nutf2 (Nuclear transport factor 2), Xenopus tropicalis [Q5XGB6]

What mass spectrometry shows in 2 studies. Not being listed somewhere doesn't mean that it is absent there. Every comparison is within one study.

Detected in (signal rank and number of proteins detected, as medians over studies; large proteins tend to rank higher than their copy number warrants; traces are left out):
  toe tip: rank 610 of 2300 (1 study)
  back skin: rank 640 of 2100 (1 study)
  embryo: rank 890 of 1900 (1 study)
  toe tip with claw: rank 1300 of 2100 (1 study)

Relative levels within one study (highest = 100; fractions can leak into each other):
  back skin 100, toe tip 96, toe tip with claw 22

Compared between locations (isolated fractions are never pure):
  clawed inner toe tips vs back skin, in Xenopus tropicalis: 4.4× lower (n=3)